Zymomonas mobilis hpnC Hydroxysqualene synthase [Q5NP67]

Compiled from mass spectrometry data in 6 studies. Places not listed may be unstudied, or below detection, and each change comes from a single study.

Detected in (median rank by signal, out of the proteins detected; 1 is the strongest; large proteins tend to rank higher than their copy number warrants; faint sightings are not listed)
- cultured cells; #460 of 1500 (6 studies, 300 to 640)

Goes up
- Zymomonas mobilis ZM4 cultures grown anaerobically; 25% hydrolysate vs minimal medium: 1.7× (n=3)
- Zymomonas mobilis ZM4 cultures grown anaerobically; 50% hydrolysate vs minimal medium: 1.8× (n=3)
- Zymomonas mobilis ZM4 cultures grown anaerobically; 100% hydrolysate vs minimal medium: 1.6× (n=3)